ybdR – Uncharacterized zinc-type alcohol dehydrogenase-like protein YbdR, Escherichia coli [P77316]

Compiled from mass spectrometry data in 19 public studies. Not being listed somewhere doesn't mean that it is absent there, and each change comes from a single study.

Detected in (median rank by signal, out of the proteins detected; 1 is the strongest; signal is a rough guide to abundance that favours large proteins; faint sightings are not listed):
• biofilm [no. 930 of 2100 (2 studies, 800 to 1100)]
• cultured cells [no. 1200 of 2100 (14 studies, middle half 690 to 1300)]
• cultured cells (Escherichia coli with Escherichia phage hildybeyeler) [no. 1300 of 2400 (1 study)]

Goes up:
• valine added vs no addition, editing-deficient IleRS with clpB deletion — Escherichia coli K-12 cells — 1.5× (n=4)
• nanopillar surface NW-850-5 vs smooth titanium control surface — Escherichia coli K12 cells recovered from titanium discs after 24 h — 2× (n=3)
• lon E240K suppressor vs rnpA49 parent, both at 30 C — Escherichia coli K-12 MG1655 cultures — 2.1× (n=2)
• lon E240K suppressor vs rnpA49 parent, both at 40 C — Escherichia coli K-12 MG1655 cultures — 1.9× (n=2)
• 5x rnpA49 amplification vs rnpA49 parent, both at 30 C — Escherichia coli K-12 MG1655 cultures — 1.6× (n=2)
• tolC ybjP double deletion vs wild type, stationary phase — Escherichia coli BW25113 cells grown in Mueller Hinton broth, stationary phase — 1.8× (n=3)

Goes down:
• hfq deletion vs wild type — Escherichia coli K-12 MG1655 cells grown in Gutnick minimal medium and nitrogen-starved for 24 h — 2.2× (n=3)
• evolved K4Me1 vs K4e parental strain, during mevalonate production — engineered formatotrophic Escherichia coli K4 strains carrying the mevalonate pathway plasmid — 2.6× (n=4)